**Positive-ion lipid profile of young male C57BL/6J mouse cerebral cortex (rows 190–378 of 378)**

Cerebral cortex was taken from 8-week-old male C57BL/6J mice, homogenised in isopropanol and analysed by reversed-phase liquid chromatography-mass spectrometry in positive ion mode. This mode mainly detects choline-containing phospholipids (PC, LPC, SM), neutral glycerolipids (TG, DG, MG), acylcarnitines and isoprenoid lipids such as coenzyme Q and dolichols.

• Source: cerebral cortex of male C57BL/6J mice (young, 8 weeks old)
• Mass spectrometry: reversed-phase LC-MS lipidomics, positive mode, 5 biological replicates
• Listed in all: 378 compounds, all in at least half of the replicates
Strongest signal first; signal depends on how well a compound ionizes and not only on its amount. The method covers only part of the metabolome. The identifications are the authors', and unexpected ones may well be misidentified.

name	detected in
LPC 22:5	5/5
TG 62:11	5/5
DG O-38:2	5/5
PC 42:8	5/5
TG 62:10	5/5
PC O-38:0	5/5
LPC O-18:1	5/5
CAR 12:0	5/5
DG O-38:3	5/5
LPC 23:0	5/5
TG 62:14	5/5
TG 48:2	5/5
SM 14:0;O2	5/5
PC O-40:6	5/5
CAR 18:3	5/5
CE 22:6	5/5
DG O-38:5	5/5
DG O-40:6	5/5
DG O-40:7	5/5
TG 60:8	5/5
DG O-36:3	5/5
PC 31:2	5/5
TG 58:5	5/5
LPC 19:1	5/5
TG 66:18	5/5
PC 39:4	5/5
TG 48:0	5/5
DG 34:0	5/5
LPC 24:4	5/5
PC 30:2	5/5
TG 54:8	5/5
PC 37:4	5/5
LPC 20:5	5/5
TG 50:4	5/5
DG 40:5	5/5
PC O-38:6	5/5
DG 36:3	5/5
LPC O-16:0	5/5
DG O-34:1	5/5
PC 39:6	5/5
SM with a 14:1 acyl chain	5/5
DG 38:6	5/5
PC 31:1	5/5
DG 36:4	5/5
PC 33:2	5/5
PC 42:0	5/5
CE 18:2	5/5
SM 18:1;O2/26:0	5/5
PC 35:2	5/5
PC O-38:5	5/5
SM 18:1;O2/20:1	5/5
DG 42:4	5/5
PC O-36:4	5/5
DG O-34:2	5/5
LPC 19:0	5/5
LPC 24:6	5/5
PC 39:3	5/5
SM with a 25:2 acyl chain	5/5
TG 55:7	5/5
TG 55:6	5/5
Dolichol-17	5/5
SM with a 17:1 acyl chain	5/5
TG 56:3	5/5
DG 44:4	5/5
DG 44:2	5/5
SM 16:0;O2	5/5
TG 56:10	5/5
DG O-36:1	5/5
PC 44:10	5/5
SM with a 23:2 acyl chain	5/5
SM with a 24:3 acyl chain	5/5
DG 40:3	5/5
TG 66:16	5/5
TG 52:7	5/5
CAR 15:0	5/5
LPC O-18:0	5/5
TG 52:8	5/5
TG 51:2	5/5
TG 60:7	5/5
Coenzyme Q4 or CAR 22:6	5/5
LPC 17:1	5/5
CAR 14:2	5/5
PC 39:7	5/5
LPC O-18:2	5/5
TG 57:7	5/5
MG 22:4	5/5
LPC 21:0	5/5
DG O-40:3	5/5
DG 44:5	5/5
DG 40:6	5/5
LPC 24:5	5/5
DG O-38:1	5/5
TG 48:3	5/5
CAR 18:1;O	5/5
TG 53:6	5/5
TG 51:1	5/5
PC O-38:7	5/5
DG 42:5	5/5
CAR 20:3	5/5
CAR 17:1	5/5
LPC 28:0	5/5
CAR 20:2	5/5
DG O-40:4	5/5
LPC 23:1	5/5
TG 54:9	5/5
SM with a 15:1 acyl chain	5/5
CAR 20:0	5/5
CAR 18:2;O	5/5
CAR 16:0;O	5/5
TG 56:2	5/5
CAR 17:0	5/5
DG 39:1	5/5
CAR 5:0	5/5
LPC 26:0	5/5
TG 58:4	5/5
PC 32:4	5/5
PC O-34:5	5/5
DG 42:3	5/5
CAR 10:0	5/5
MG 24:1	5/5
CoA 18:1	5/5
DG O-38:6	5/5
CAR 13:0	5/5
LPC 22:2	5/5
TG 64:14	5/5
TG 55:5	5/5
LPC 22:3	5/5
TG 51:3	5/5
DG O-40:2	5/5
MG O-18:1	5/5
Dolichol-20	5/5
CAR 16:1;O	5/5
SM with a 19:1 acyl chain	5/5
CAR 12:1	5/5
PC 44:11	5/5
CAR 14:0;O	5/5
Sphinganine 1-phosphate	5/5
CAR 6:0	5/5
TG 55:4	5/5
TG 53:3	5/5
DG 34:2	5/5
TG 54:1	5/5
LPC 24:2	5/5
DG O-42:5	5/5
PC O-36:7	5/5
CAR 22:5	5/5
SM with a 13:0 acyl chain	5/5
LPC 21:1	5/5
SM with a 12:0 acyl chain	5/5
CAR 8:0	5/5
CoA 16:0	5/5
DG 37:1	4/5
CAR 16:2;O	5/5
DG 39:2	5/5
TG 62:9	5/5
TG 52:9	5/5
CAR 14:1;O	5/5
TG 51:4	5/5
CAR 19:1	5/5
CoA 20:4	5/5
TG 56:11	5/5
DG 39:4	4/5
CAR 15:1	5/5
TG 57:11	5/5
DG O-42:6	5/5
CAR 14:2;O	5/5
MG 18:2	5/5
CAR 12:0;O	5/5
LPC O-20:0	5/5
TG 53:10	5/5
CAR 10:1	5/5
CAR 18:3;OH	5/5
CAR 22:1	5/5
CAR 13:1	5/5
TG 56:1	5/5
CAR 20:2;O	5/5
MG O-18:0	5/5
PC 39:8	5/5
MG 20:2	5/5
SM 21:0;O2	5/5
MG O-18:2	5/5
CAR 10:0;O	5/5
CAR 8:1	5/5
CAR 8:0;OH	5/5
LPC 18:3	5/5
CAR 12:1;O	5/5
SM 15:0;O2	5/5
CAR 9:1	5/5
CAR 7:1	3/5